Drosophila melanogaster Odc1 (Ornithine decarboxylase 1)

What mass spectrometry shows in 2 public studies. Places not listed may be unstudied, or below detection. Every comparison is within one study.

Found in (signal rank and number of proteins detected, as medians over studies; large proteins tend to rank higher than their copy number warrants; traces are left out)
• larva [#3200 of 5000 (1 study)]
• prepupa [#4500 of 6900 (1 study)]

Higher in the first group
• POLγ exonuclease-deficient mtDNA mutator vs tamas wild-type control — fat body of third instar Drosophila melanogaster larvae — 3x (n=4)